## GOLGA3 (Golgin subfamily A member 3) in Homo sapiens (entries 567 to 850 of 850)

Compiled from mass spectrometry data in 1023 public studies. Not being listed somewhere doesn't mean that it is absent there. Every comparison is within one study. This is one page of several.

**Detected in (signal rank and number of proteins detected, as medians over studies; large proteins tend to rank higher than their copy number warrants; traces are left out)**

* pelvis bone marrow [rank 2900 of 5500 (1 study)]
* endothelial colony forming cells [rank 3600 of 8300 (1 study)]
* NIH:OVCAR-3 cells [rank 2800 of 4900 (1 study)]
* proximal tubular epithelial cells [rank 3100 of 6400 (1 study)]
* lung adenocarcinoma cells [rank 3300 of 7100 (2 studies, 2100 to 4500)]
* subcutaneous adipose tissue [rank 2700 of 4800 (2 studies, 2600 to 2900)]
* HEK293A cells [rank 2600 of 4400 (1 study)]
* prostate cancer cells [rank 3600 of 8400 (2 studies, 3200 to 4000)]
* nasal epithelium ALI culture (Homo sapiens with Severe acute respiratory syndrome coronavirus 2) [rank 2600 of 4300 (1 study)]
* OVCAR-3 cells [rank 3700 of 8700 (2 studies, 3500 to 3800)]
* SCC13 cells [rank 2600 of 4400 (1 study)]
* thoracic aorta [rank 3300 of 6800 (1 study)]
* myocardium [rank 3100 of 6000 (1 study)]
* nasal epithelium ALI culture [rank 2600 of 4300 (1 study)]
* pancreatic stellate cells [rank 2600 of 4200 (1 study)]
* KCNR cells [rank 3800 of 8700 (1 study)]
* low-grade serous ovarian cancer cells [rank 2400 of 3400 (1 study)]
* BE(2)-C cells [rank 3000 of 5400 (2 studies, 1700 to 4300)]
* CHME3 cells [rank 2500 of 3800 (1 study)]
* temporal cortex [rank 2800 of 4800 (2 studies, 2800 to 2900)]
* MKL-1 cells (Homo sapiens with Merkel cell polyomavirus) [rank 2600 of 3900 (1 study)]
* skeletal muscle [rank 2900 of 5100 (1 study)]
* VL-17A cells [rank 3200 of 6100 (1 study)]
* WaGa cells (Homo sapiens with Merkel cell polyomavirus) [rank 2700 of 4200 (1 study)]
* medulloblastoma tumor [rank 3800 of 8300 (1 study)]
* neurons [rank 3200 of 5800 (1 study)]
* MAST109 cells [rank 3900 of 8700 (1 study)]
* trophectoderm-like cells [rank 3900 of 8600 (1 study)]
* pancreatic cancer cells [rank 3600 of 7000 (2 studies, 3200 to 3900)]
* Huh7 xenograft tumor (Homo sapiens with Mus musculus) [rank 2800 of 4400 (1 study)]
* LP-1 cells [rank 3800 of 8100 (1 study)]
* organotypic epidermis [rank 3500 of 6700 (1 study)]
* Huh1 cells [rank 3300 of 5900 (2 studies, 1400 to 5100)]
* SH-SY5Y cells [rank 3700 of 7500 (11 studies, middle half 2200 to 4400)]
* MelJuSo cells [rank 3500 of 6700 (1 study)]
* RPMI-8226 cells [rank 3400 of 6200 (2 studies, 2400 to 4300)]
* OV231 cells [rank 3700 of 7200 (1 study)]
* A375R cells [rank 3200 of 5600 (1 study)]
* OE33 cells [rank 3200 of 5500 (1 study)]
* NCI-H292 cells [rank 3400 of 6000 (1 study)]
* iPSC-derived macrophages [rank 3700 of 7200 (2 studies, 3300 to 4100)]
* Mast97 cells [rank 4100 of 8700 (1 study)]
* HT-29 cells [rank 4000 of 8300 (4 studies, 520 to 5300)]
* vertebra [rank 3300 of 5700 (1 study)]
* leukemic stem/progenitor cells [rank 3900 of 7800 (1 study)]
* LUHMES cells [rank 3000 of 4700 (2 studies, 2600 to 3500)]
* kidney [rank 3600 of 6400 (1 study)]
* SCaBER cells [rank 3300 of 5400 (1 study)]
* neural stem cells [rank 4100 of 8400 (2 studies, 4000 to 4200)]
* NCI-H2030 cells [rank 3400 of 5600 (2 studies, 3300 to 3500)]
* germinal vesicle oocytes [rank 3500 of 6000 (1 study)]
* iPSC-derived cardiomyocytes [rank 3600 of 6400 (4 studies, 430 to 4000)]
* HepAD38 cells [rank 3000 of 4400 (1 study)]
* skull [rank 3200 of 5100 (1 study)]
* stem cell-derived islets [rank 3100 of 4700 (1 study)]
* brain [rank 3200 of 5100 (3 studies, 1200 to 3900)]
* double-positive cells [rank 3500 of 5800 (1 study)]
* pelvis [rank 3400 of 5400 (1 study)]
* LPS141 cells [rank 3700 of 6600 (1 study)]
* DU145 cells [rank 3700 of 6200 (2 studies, 3600 to 3700)]
* carotid atherosclerotic plaque [rank 3100 of 4400 (1 study)]
* EGI-1 cells [rank 3600 of 5800 (1 study)]
* SW480 cells [rank 3900 of 6900 (7 studies, 620 to 5900)]
* bronchoalveolar lavage fluid [rank 3200 of 4600 (1 study)]
* myotubes [rank 3300 of 4800 (1 study)]
* skin organoid epidermis [rank 4100 of 7100 (1 study)]
* IGROV1 cells [rank 3500 of 5200 (1 study)]
* telencephalic organoids [rank 3700 of 5900 (1 study)]
* vertebra bone marrow [rank 3600 of 5400 (1 study)]
* NT2-D1 cells [rank 3500 of 5000 (1 study)]
* AML blasts [rank 3800 of 5800 (2 studies, 3500 to 4000)]
* HEL cells [rank 3700 of 5500 (1 study)]
* stem cell-derived cerebral organoids [rank 3800 of 5600 (1 study)]
* mobilized peripheral blood CD34+ cells [rank 4700 of 8300 (1 study)]
* PEO1 cells [rank 4200 of 6300 (1 study)]
* skin tumor [rank 4300 of 6500 (1 study)]
* QBI-293 cells [rank 4700 of 7000 (1 study)]
* NCI-H660 cells [rank 6300 of 9500 (1 study)]

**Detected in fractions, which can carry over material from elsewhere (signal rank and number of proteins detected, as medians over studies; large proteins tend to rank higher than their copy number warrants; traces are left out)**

* KE-37 cells, centrosomes [rank 54 of 3000 (1 study)]
* cerebral cortex, synaptosomes [rank 52 of 840 (1 study)]
* fibroblasts, cytosol [rank 170 of 6100 (1 study)]
* fibroblasts, cytosol (Homo sapiens with Murine respirovirus) [rank 180 of 5900 (1 study)]
* fibroblasts, mitochondria [rank 190 of 2300 (1 study)]
* liver, RIPA-insoluble fraction [rank 190 of 1600 (1 study)]
* Huh7 cells, cytoplasm [rank 370 of 5700 (1 study)]
* fibroblasts, organelles (Homo sapiens with Murine respirovirus) [rank 520 of 6700 (1 study)]
* melanoma cells, 40S ribosomal subunits [rank 140 of 460 (1 study)]
* fibroblasts, organelles [rank 560 of 6700 (1 study)]
* blood plasma, depleted of abundant proteins [rank 360 of 2200 (3 studies, 230 to 480)]
* PC-3 cells, membranes [rank 520 of 4600 (1 study)]
* HEK293T cells, SEC61b-positive ER membrane vesicles [rank 380 of 1700 (1 study)]
* RPE1 cells, chromatin [rank 650 of 4600 (1 study)]
* fibroblasts, nucleus (Homo sapiens with Murine respirovirus) [rank 800 of 6600 (1 study)]
* fibroblasts, nucleus [rank 810 of 6600 (1 study)]
* K562 cells, NP-40-soluble fraction [rank 820 of 5400 (1 study)]
* U2OS cells, nucleus [rank 620 of 3100 (1 study)]
* HEK293 cells, mitochondria [rank 630 of 2900 (1 study)]
* HEK293T cells, mitochondria [rank 620 of 2700 (1 study)]
* HEK293T cells, REEP5-positive ER membrane vesicles [rank 730 of 3700 (1 study)]
* cancer-associated fibroblasts, culture medium [rank 900 of 4100 (1 study)]
* colorectal cancer cell lines, culture medium [rank 1000 of 4100 (1 study)]
* lung cancer cell lines, culture medium [rank 1000 of 4100 (1 study)]
* pancreatic cancer cell lines, culture medium [rank 1100 of 4100 (1 study)]
* brain white matter, myelin [rank 1100 of 4600 (1 study)]
* LNCaP cells, extracellular vesicles [rank 1000 of 3800 (1 study)]
* HEK293T cells, microsomes [rank 1400 of 6400 (1 study)]
* Jurkat cells, extracellular vesicles [rank 1100 of 3600 (1 study)]
* K562 cells, lysosomes [rank 1100 of 3700 (1 study)]
* engineered vascular tissue, ECM-enriched extract (guanidine) [rank 1800 of 7800 (1 study)]
* glioblastoma cells, mitochondria-associated membranes [rank 1700 of 7500 (1 study)]
* engineered vascular tissue, soluble extract [rank 2000 of 8100 (1 study)]

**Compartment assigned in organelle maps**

* cytosol [NCI-H2009 cells, THP-1 cells, A549 cells]
* cytosol, including cytoskeleton [HCC827 cells]

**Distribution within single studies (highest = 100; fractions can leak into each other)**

* HCC1419 cells 100, HCC1143 cells 87, MDA-MB-157 cells 70, T47D cells 69, down to CAL-51 cells 49
* SUM185PE cells 100, HCC1937 cells 54, MDA-MB-453 cells 47, HCC1599 cells 40, down to HCC2157 cells 22
* hepatic stellate cells 100, liver sinusoidal endothelial cells 74, Kupffer cells 37, hepatocytes 26
* foreskin fibroblasts 100, embryoid bodies 32, induced pluripotent stem cells 32
* foreskin fibroblasts 100, embryoid bodies 37, embryonic stem cells 36
* foreskin fibroblasts 100, embryoid bodies 46, embryonic stem cells 36
* NB4 cells 100, KG-1a cells 93, SIG-M5 cells 93, Kasumi-1 cells 91, down to SKM-1 cells 41
* A375 cells 100, G-361 cells 96, SK-MEL-3 cells 71, RPMI-7951 cells 70, down to SK-MEL-1 cells 33
* KARPAS-45 cells 100, Kasumi-2 cells 68, MHH-CALL-4 cells 65, COG-LL-319h cells 61, down to COG-LL-394h cells 27
* iPSC-derived endothelial cells 100, HUVEC 84, induced pluripotent stem cells 27
* SK-N-AS cells 100, Jurkat cells 65, CAL-33 cells 60, HEK293T cells 44
* RPE1 cells 100, HCT116 cells 64, U2OS cells 51, HEK293T cells 50
* SNU-387 cells 100, HuH-6 cells 72, SNU-182 cells 70, PLC/PRF/5 cells 68, down to HuH-1 cells 17
* SNU-387 cells 100, Huh-6 cells 72, SNU-182 cells 71, PLC/PRF/5 cells 69, down to HuH-1 cells 17
* fractions of neural stem cells: cytosol 100, whole 85, nucleus 40
* fractions of HEK293T cells: SEC61b-positive ER membrane vesicles 100, whole 39, microsomes 36

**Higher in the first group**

* human 22Rv1 prostate cancer cells vs human RWPE-1 benign prostate epithelial cells | 22Rv1 prostate cancer cells vs benign RWPE-1 cells, both in MEM | 2.4× (n=3)
* human BEAS-2B bronchial epithelial cells | 5 µM sodium arsenite (24 h) vs untreated | 3.3× (n=9)
* human BT-549 breast cancer cells vs human MCF-10A breast epithelial cells | BT-549 triple-negative breast cancer cells vs non-tumorigenic MCF-10A cells | 1.6× (n=9)
* human BxPC-3 pancreatic ductal adenocarcinoma cells | RS-35d (20 µM, 24 h) vs DMSO vehicle | 2.8× (n=3)
* human cerebral organoids derived from stem cells | day 70 vs day 0 of differentiation | 1.5× (n=4)
* human cerebral organoids derived from stem cells | day 120 vs day 0 of differentiation | 1.5× (n=4)
* 10-week cortical organoids differentiated from human induced pluripotent stem cells vs human induced pluripotent stem cells (UCLiOO017-A-1 line) | cortical organoids (IDMA medium) vs undifferentiated iPSCs | 2.7× (n=3)
* human HEK293T cells | MARCHF6 knockout vs non-targeting control | 1.4× (n=3)
* human HMC3 microglial cells | narciclasine (24 h) vs DMSO | 1.9× (n=3)
* human HMC3 microglial cells | Torin2 (24 h) vs DMSO | 1.8× (n=3)
* human HT-29 colorectal adenocarcinoma cells | 25 µM mitragynine (24 h) vs DMSO vehicle | 2.1× (n=5)
* human HT-29 colorectal adenocarcinoma cells | 50 µM mitragynine (24 h) vs DMSO vehicle | 2.2× (n=5)
* induced hepatocytes differentiated from human iPSCs in culture vs human induced pluripotent stem cells | induced hepatocytes vs iPSCs, both control | 1.8× (n=5)
* human hiPSC-derived Ngn2-induced neurons vs human hiPSCs | Ngn2-induced neurons (18 days) vs hiPSCs | 2.5× (n=2)
* H9 human embryonic stem cells differentiating into induced neurons by NGN2 induction | day 4 vs day 0 of neuronal differentiation | 1.4× (n=2)
* H9 human embryonic stem cells differentiating into induced neurons by NGN2 induction | day 6 vs day 0 of neuronal differentiation | 1.5× (n=2)
* H9 human embryonic stem cells differentiating into induced neurons by NGN2 induction | day 8 vs day 0 of neuronal differentiation | 1.8× (n=2)
* H9 human embryonic stem cells differentiating into induced neurons by NGN2 induction | day 10 vs day 0 of neuronal differentiation | 2.1× (n=2)
* H9 human embryonic stem cells differentiating into induced neurons by NGN2 induction | day 12 vs day 0 of neuronal differentiation | 2.1× (n=2)
* human iPSC-derived cells carrying doxycycline-inducible NGN2, cultured feeder-free | day 7 of neuronal induction vs undifferentiated iPSCs | 2.4× (n=3)
* human iPSC-derived cells carrying doxycycline-inducible NGN2, cultured feeder-free | day 14 of neuronal induction vs undifferentiated iPSCs | 2.4× (n=3)
* small extracellular vesicles from the supernatant of human iPSC-derived astrocytes | JC polyomavirus infection (day 14) vs mock infection | 2× (n=4)
* small extracellular vesicles from the supernatant of human iPSC-derived astrocytes | JC polyomavirus infection (day 21) vs mock infection | 1.6× (n=4)
* small extracellular vesicles from the supernatant of human iPSC-derived astrocytes | JC polyomavirus infection (day 28) vs mock infection | 2.9× (n=4)
* human iPSC-derived endothelial cells vs human induced pluripotent stem cells | iPSC-derived endothelial cells (day 21) vs undifferentiated iPSCs | 3.8× (n=3)
* human induced pluripotent stem cells differentiated into keratinocytes in culture | day 17 of differentiation vs day 0 | 2.7× (n=5)
* human KOLF2.1J iPSCs differentiated into neurons in culture | day 7 of neuronal differentiation vs undifferentiated iPSCs | 1.6× (n=5)
* human KOLF2.1J iPSCs differentiated into neurons in culture | day 10 of neuronal differentiation vs undifferentiated iPSCs | 2.2× (n=5)
* human KOLF2.1J iPSCs differentiated into neurons in culture | day 14 of neuronal differentiation vs undifferentiated iPSCs | 2.1× (n=5)
* human KOLF2.1J iPSCs differentiated into neurons in culture | day 21 of neuronal differentiation vs undifferentiated iPSCs | 2.1× (n=5)
* human KOLF2.1J iPSCs differentiated into neurons in culture | day 28 of neuronal differentiation vs undifferentiated iPSCs | 2.5× (n=5)
* human NGN3-inducible iPSC-derived neurons (NGN3m line) differentiated in culture | day 5 vs day 0 of doxycycline-induced NGN3 differentiation | 1.7× (n=3)
* human Ff-I01 iPSCs differentiated into hepatocyte-like cells in 2D culture | day 4 of differentiation vs day 0 iPSCs | 1.3× (n=2)
* human Ff-I01 iPSCs differentiated into hepatocyte-like cells in 2D culture | day 7 of differentiation vs day 0 iPSCs | 1.7× (n=3)
* human Ff-I01 iPSCs differentiated into hepatocyte-like cells in 2D culture | day 9 of differentiation vs day 0 iPSCs | 1.7× (n=3)
* human Ff-I01 iPSCs differentiated into hepatocyte-like cells in 2D culture | day 11 of differentiation vs day 0 iPSCs | 2.2× (n=3); this study has 3 more such comparisons
* immortalized human KM155C25 skeletal muscle satellite cells | differentiation day 4 (96 h) vs proliferating myoblasts (day -1) | 1.5× (n=3)
* liver tissue from patients with hepatocellular carcinoma | hepatocellular carcinoma tumor vs adjacent non-tumor tissue | 2.2× (n=124)
* RIPA-soluble protein fraction of human liver tissue | severe alcohol-related hepatitis vs alcohol-related cirrhosis | 2× (n=12)
* human LNCaP prostate cancer cells vs human RWPE-1 benign prostate epithelial cells | LNCaP prostate cancer cells vs benign RWPE-1 cells, both in MEM | 1.9× (n=3)
* human LNCaP cells grown in charcoal-stripped serum medium | 10 nM R1881 vs ethanol vehicle | 1.5× (n=3)
* human LUHMES cells differentiated towards neurons in culture | day 15 of differentiation vs day 0, wild type | 2.2× (n=3)
* surgically resected lung tissue from lung adenocarcinoma patients | lung adenocarcinoma vs matched adjacent normal lung | 5.2× (n=22)
* human MCF10A cells | TGF-β1 (10 days) vs untreated | 1.9× (n=2)
* human MCF-7 breast cancer cells | FGF2 (24 h) vs control | 2.3× (n=3)
* human MCF-7 breast cancer cells | FGF4 (24 h) vs control | 1.8× (n=3)
* human MCF7 breast cancer cells | long-term estrogen-deprived (LTED) vs parental, both serum-starved and unstimulated | 1.6× (n=3)
* primary human myotubes differentiated in culture from skeletal muscle myoblasts in serum-free medium | day 10 vs day 1 of differentiation, without IGF1 | 1.8× (n=4)
* primary human myotubes differentiated in culture from skeletal muscle myoblasts in serum-free medium | day 10 vs day 1 of differentiation, with IGF1 | 1.7× (n=4)
* human pancreatic ductal adenocarcinoma cells | JWJ-01-306 (5 days) vs DMSO | 1.8× (n=3)
* human pancreatic ductal adenocarcinoma cells | sotorasib plus JWJ-01-306 vs sotorasib alone (5 days) | 1.6× (n=3)
* human PC3 prostate cancer cells vs human RWPE-1 benign prostate epithelial cells | PC3 prostate cancer cells vs benign RWPE-1 cells, both in MEM | 3.2× (n=3)
* human SH-SY5Y neuroblastoma cells | differentiated vs undifferentiated, wild type | 1.6× (n=3)
* human SH-SY5Y neuroblastoma cells | retinoic acid then retinoic acid plus TPA in 10% FBS for 6 days vs undifferentiated | 2.1× (n=3)
* human U-2 OS osteosarcoma cells | CPSF6 knockdown vs non-silencing control, both at 37 °C | 1.5× (n=4)
* human U-2 OS osteosarcoma cells | CPSF6 knockdown vs non-silencing control, both at 39 °C | 1.7× (n=4)

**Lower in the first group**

* human A549 lung carcinoma cells | 4 Gy ionizing radiation vs unirradiated, both PRDX6 knockdown | 9.6× (n=3)
* primary B cells isolated from human peripheral blood and cultured | EBV infection (4 days) vs uninfected | 1.5× (n=3)
* primary B cells isolated from human peripheral blood and cultured | EBV infection (7 days) vs uninfected | 1.4× (n=3)
* primary chronic lymphocytic leukemia B cells from peripheral blood of patients, cultured ex vivo | 48 h after BCR stimulation vs before stimulation | 1.7× (n=6)
* normal human dermal fibroblasts cultured in vitro | conversion into adipocyte-like cells vs non-converted fibroblasts | 1.6× (n=6)
* esophageal biopsies from humans | Barrett's esophagus vs normal esophagus | 2.1× (n=5)
* nuclear fraction of primary human foreskin fibroblasts | HSV-1 RF (3 h) vs mock | 1.5× (n=3)
* frontal cortex tissue homogenates from human donors | cerebral amyloid angiopathy vs non-demented controls (Braak 0-3) | 1.5× (n=5)
* mitoplasts from human HEK293 cells | ATPAF1, ATPAF2 and FMC1 triple knockout vs wild type | 1.7× (n=2)
* human HEK293T cells | MG132 vs DMSO in cysteine-free medium | 1.8× (n=4)
* human iPSC-derived cardiomyocytes | day 60 vs day 5 of maturation, wild type | 3× (n=3)
* human iPSC-derived cardiomyocytes | day 60 vs day 5 of maturation, cTnC D65A mutant | 1.8× (n=3)
* RIPA-insoluble protein fraction of human liver tissue | severe alcohol-related hepatitis vs healthy liver | 2× (n=11)
* serum-free culture medium of human MDA-MB-231 breast cancer cells | palbociclib (7 days) vs DMSO | 1.5× (n=3)
* formalin-fixed paraffin-embedded pancreas tissue from people | pancreatoblastoma vs normal | 2× (n=9)
* human PaTu-8902 pancreatic cancer cells | 5 uM brequinar (7 days) vs DMSO | 1.3× (n=3)
* human RD embryonal rhabdomyosarcoma cells | STAU1 knockdown vs control | 2× (n=3)

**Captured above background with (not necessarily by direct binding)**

* anti-FLAG pull-downs from human AC16 cardiomyocytes | FLAG-PLIN5(Δ461-463) pull-down vs FLAG-β-Gal pull-down | 2.9× (n=3)
* streptavidin pull-downs of biotinylated proteins from human cells with doxycycline-inducible TurboID fusions | RAF1-TurboID vs GFP-TurboID, both amino acid starved for 30 min | 2.2× (n=3)
* streptavidin pull-downs of biotinylated proteins from human cells with doxycycline-inducible TurboID fusions | RAF1 catalytic domain-TurboID vs GFP-TurboID, both in full medium | 4.4× (n=3)
* streptavidin pull-downs of biotinylated proteins from human cells with doxycycline-inducible TurboID fusions | RAF1 catalytic domain-TurboID vs GFP-TurboID, both serum starved for 20 h | 5.4× (n=3)
* streptavidin pull-downs of biotinylated proteins from human cells with doxycycline-inducible TurboID fusions | RAF1 catalytic domain-TurboID vs GFP-TurboID, both amino acid starved for 30 min | 7.3× (n=3)
* streptavidin pull-downs from human cells expressing miniTurbo-OPTN-GFP | biotin labeling vs no biotin, both after bafilomycin A1 pretreatment | 11× (n=4)
* BirA*-FLAG bait BioID streptavidin pull-downs from human Flp-In T-REx 293 cells | Kir2.1 Δ314-315 mutant BioID vs transmembrane control BioID | quantified only in Kir2.1 mutant (n=3)
* streptavidin pull-downs of biotinylated proteins from human HEK293 cells | APEX2-CFTR WT pull-down vs non-transfected cells | 6.3× (n=3)
* streptavidin pull-downs of biotinylated proteins from human HEK293 cells | TurboID-CFTR WT pull-down vs non-transfected cells | 24× (n=4)
* streptavidin pull-downs of biotinylated proteins from human Flp-In T-REx HEK293 cells | TurboID-SCAPER pull-down vs untagged cells, both with combretastatin A4 | 4.7× (n=2)
* APEX2 proximity-labelling streptavidin pull-downs from human HEK293 Flp-In T-REx cells | APEX2-ULK1 vs APEX2 alone, both with non-targeting siRNA | 3.5× (n=3)
* anti-ADAR1 pull-downs from human Flp-In T-REx 293 cells vs anti-IgG pull-downs from human Flp-In T-REx 293 cells | anti-ADAR1 IP vs IgG IP | quantified only in ADAR1 IP (n=6)
* anti-FLAG pull-downs of mitochondria from human HEK293 Flp-In T-REx cells | FLAG-TOM20 pull-down vs control pull-down | 2.5× (n=4)
* streptavidin pull-downs of biotinylated proteins from human Flp-In T-REx 293 cells expressing TurboID fusions | TurboID-TMEM192 vs cytosolic TurboID-NES, both after starvation and replenishment | 4.2× (n=3)
* human 293T cells expressing APEX2 alone or APEX2-tagged ER exit site components | APEX2-SEC13 vs APEX2 alone, in parental cells | quantified only in PAR SEC13 (n=4)
* human 293T cells expressing APEX2 alone or APEX2-tagged ER exit site components | APEX2-SEC23B vs APEX2 alone, in parental cells | quantified only in PAR SEC23B (n=4)
* human 293T cells expressing APEX2 alone or APEX2-tagged ER exit site components | APEX2-SEC24A vs APEX2 alone, in parental cells | quantified only in PAR SEC24A (n=4)
* human 293T cells expressing APEX2 alone or APEX2-tagged ER exit site components | APEX2-SEC31A vs APEX2 alone, in parental cells | quantified only in PAR SEC31A (n=4); this study has 6 more such comparisons
* streptavidin pull-downs from human HEK293T cells | miniTurbo-CSNK1G1 (30 min biotin) vs miniTurbo-V5 alone (60 min biotin) | 3× (n=3)
* streptavidin pull-downs from human HEK293 T-REx cells expressing BirA*-FLAG fusions, induced with tetracycline and treated with biotin | EPHA2-BirA*-FLAG BioID vs YFP-BirA*-FLAG control | 6.9× (n=3)
* anti-HA pull-downs from human Huh7.5 hepatoma cells | HA-tagged VCP pull-down vs empty-vector control pull-down, mock-infected | quantified only in VCP mock (n=5)
* streptavidin pull-downs of biotinylated proteins from human MRC-5/hTERT lung fibroblasts expressing TurboID fusions | IFNAR1-TurboID vs Lyn11-GFP-TurboID, both with IFN-α2 for 20 min | 36× (n=3)
* streptavidin pull-downs of biotinylated proteins from human MRC-5/hTERT lung fibroblasts expressing TurboID fusions | IFNAR1-TurboID vs Lyn11-GFP-TurboID, both with IFN-α2 for 60 min | 37× (n=3)
* streptavidin pull-downs of biotinylated proteins from human MRC-5/hTERT lung fibroblasts expressing TurboID fusions | IFNAR2-TurboID vs Lyn11-GFP-TurboID, both with IFN-α2 for 20 min | 22× (n=3)
* streptavidin pull-downs of biotinylated proteins from human MRC-5/hTERT lung fibroblasts expressing TurboID fusions | IFNAR2-TurboID vs Lyn11-GFP-TurboID, both with IFN-α2 for 60 min | 18× (n=3)
* XO44 probe pull-downs from human MV4-11 cells | 1 µM XO44 probe vs no probe (DMSO only) | 3× (n=2)
* streptavidin pull-downs from human RPMI8226 cells expressing TurboID-CSN5 | TurboID-CSN5 with biotin vs without biotin | 4.1× (n=3)
* APEX2 proximity-labelling streptavidin pull-downs from human U2OS Flp-In T-REx cells expressing mitochondria-anchored FRB-FIS1 | APEX2-ULK1 wild type vs APEX2 alone, both tethered to mitochondria | 3.3× (n=3)
* immunoprecipitates from human U2OS cells | MCL1 pull-down vs control IgG, in control siRNA cells | 280× (n=3)
* immunoprecipitates from human U2OS cells | MCL1 pull-down vs control IgG, in HUWE1 siRNA cells | 210× (n=3)
* streptavidin pull-downs of biotinylated proteins from human umbilical vein endothelial cells (HUVEC) | Rab27a-APEX2 pull-down vs NES-APEX2 pull-down | 3× (n=3)
* streptavidin pull-downs of biotinylated proteins from human umbilical vein endothelial cells (HUVEC) | Rab3b-APEX2 pull-down vs NES-APEX2 pull-down | 3.4× (n=3)

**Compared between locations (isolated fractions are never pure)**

* Homo sapiens | embryonal carcinoma cells vs foreskin fibroblasts | quantified only in Fibroblasts (n=3)
* Homo sapiens A549 cells | late vs early endosomes, infected without amphotericin B | 1.7× lower (n=3)
* guanidine-HCl extracts of thoracic aortic aneurysm tissue from patients | heparin cation exchange peak vs protein extract | 6.1× higher (n=4)
* Homo sapiens | cancer-associated fibroblasts vs cancer cell lines | 1.9× higher (n=3)
* Homo sapiens CD4+ T cells | nucleus vs cytosol, resting cells | 1.8× lower (n=3)
* microdissected layers of human developing neocortex | cortical plate vs ventricular zone | 8.5× lower (n=4, technical repeats)
* Homo sapiens | cultured fibroblasts vs cultured keratinocytes | 2.5× higher (n=5)
* Homo sapiens | embryonic stem cells vs foreskin fibroblasts | quantified only in Fibroblasts (n=3)
* laser-capture microdissected formalin-fixed lung tissue from humans | fibroblastic foci vs IPF alveoli | 58× lower (n=12)
* Homo sapiens | fibroblasts vs iPSCs | 3× higher (n=3)
* Homo sapiens | foreskin fibroblasts vs H9 embryonic stem cells | 2.7× higher (n=3)
* Homo sapiens | foreskin fibroblasts vs HS980 embryonic stem cells | 2.8× higher (n=3)
* Homo sapiens HEK293F cells | nuclear fraction vs cytoplasmic fraction | 2.8× higher (n=4)
* Homo sapiens | hepatic stellate cells vs hepatocytes | 4× higher (n=3)
* Homo sapiens | HT-29 cells vs iPSCs | 1.4× higher (n=3)
* Homo sapiens | HUVECs vs iPSCs | 3.1× higher (n=3)
* extracellular vesicles from conditioned medium of human Jurkat cells | 30,000 g pellet vs 10,000 g pellet | 2.3× lower (n=3)
* extracellular vesicles from conditioned medium of human Jurkat cells | 100,000 g pellet vs 10,000 g pellet | 1.6× lower (n=3)
* Homo sapiens | liver sinusoidal endothelial cells vs hepatocytes | 2.8× higher (n=3)
* Homo sapiens | low-density vs normal-density neutrophils, both after surgery | 4.5× higher (n=4)
* human neural stem cells | nucleus vs whole cell input | 2× lower (n=4)
* human neural stem cells | nucleus vs cytosol | 2.4× lower (n=4)
* Homo sapiens | hSYN1::dTomato+ neurons vs SOX2::EGFP+ progenitors at day 120 | 1.3× higher (n=3)

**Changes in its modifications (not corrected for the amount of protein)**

* S1392 phosphorylation (Q08378): human cardiac myocytes (HCM) in culture | 10% serum (10 min) vs untreated | 1.8× higher (n=4)
* S1392 and/or T1396 phosphorylation (Q08378): human U251 glioblastoma cells | 10 µM ALGERNON (72 h) vs untreated | 1.7× higher (n=4)
* S140 phosphorylation (Q08378): human BT-474 cells | 10% serum (10 min) vs untreated | 1.6× higher (n=4)
* S140 phosphorylation (Q08378): human cardiac myocytes (HCM) in culture | 10% serum (10 min) vs untreated | 1.8× higher (n=4)
* S140 phosphorylation (Q08378): human ML-1 cells | 10% serum (10 min) vs untreated | 1.6× higher (n=4)
* S1469 phosphorylation (Q08378): human BT-474 cells | 10% serum (10 min) vs untreated | 10× lower (n=4)
* S21 phosphorylation (Q08378): human BT-474 cells | 10% serum (10 min) vs untreated | 9.4× higher (n=4)
* S22 phosphorylation (Q08378): human BT-474 cells | 10% serum (10 min) vs untreated | 51× lower (n=4)
* S22 phosphorylation (Q08378): differentiated human SGBS adipocytes at day 12 | 2 µM rosiglitazone vs solvent control | 2.9× higher (n=4)
* S272 phosphorylation (Q08378): washed blood platelets from healthy adult volunteers | CRP-XL (10 µg/ml, 5 min) vs resting | 1.6× higher (n=5)
* S385 phosphorylation (Q08378): human cardiac myocytes (HCM) in culture | 10% serum (10 min) vs untreated | 2× lower (n=4)
* S385 phosphorylation (Q08378): human ML-1 cells | 10% serum (10 min) vs untreated | 1.9× lower (n=4)
* S389 phosphorylation (Q08378): human cardiac myocytes (HCM) in culture | 10% serum (10 min) vs untreated | 1.6× lower (n=4)
* S465 phosphorylation (Q08378): human cardiac myocytes (HCM) in culture | 10% serum (10 min) vs untreated | 1.7× higher (n=4)
* S465 phosphorylation (Q08378): human DLD-1 cells | 10% serum (10 min) vs untreated | 1.7× higher (n=4)
* S465 phosphorylation (Q08378): human HaCaT cells | 10% serum (10 min) vs untreated | 1.9× higher (n=4)
* S465 phosphorylation (Q08378): human RPE1 epithelial cells | DYRK1B-SFB overexpression (doxycycline, 36 h) vs DYRK1B control line | 1.3× higher (n=2)
* S465 phosphorylation (Q08378): CMAS knockout THP-1 macrophages stimulated with LPS | lipid-tethered Siglec-9 glycopolypeptide vs vehicle, both with LPS for 5 min | 2.1× higher (n=3)
* S878 phosphorylation (Q08378): human PANC-1 pancreatic carcinoma cells | vvDD-IL2 vaccinia virus infection vs mock | 2.1× higher (n=4)
* S983 phosphorylation (Q08378): human BL-2 Burkitt lymphoma cells | 30 min anti-IgM stimulation vs unstimulated, both with DMSO solvent | 1.4× higher (n=2)
* S983 phosphorylation (Q08378): human cardiac myocytes (HCM) in culture | 10% serum (10 min) vs untreated | 2.8× higher (n=4)
* S983 phosphorylation (Q08378): human retinal pigment epithelial cells | USP7 inhibitor (2 h) vs untreated | 1.6× lower (n=3)
* S983 phosphorylation (Q08378): human retinal pigment epithelial cells | USP7 inhibitor (4 h) vs untreated | 1.4× lower (n=2)
* S983 phosphorylation (Q08378): human retinal pigment epithelial cells | okadaic acid vs untreated | 1.9× higher (n=3)
* T1396 phosphorylation (Q08378): human OVCAR5 ovarian cancer cells | cisplatin for 24 h vs untreated, V5-CT45 cells | 2.2× higher (n=4)
* T664 phosphorylation (Q08378): human HaCaT cells | 10% serum (10 min) vs untreated | 5.2× higher (n=4)
* Y329 tyrosine phosphorylation (Q08378): human TMD8 B-cell lymphoma cells expressing analog-sensitive CSK-T266G | 3-IB-PP1 (15 min) vs DMSO | 3.4× higher (n=2)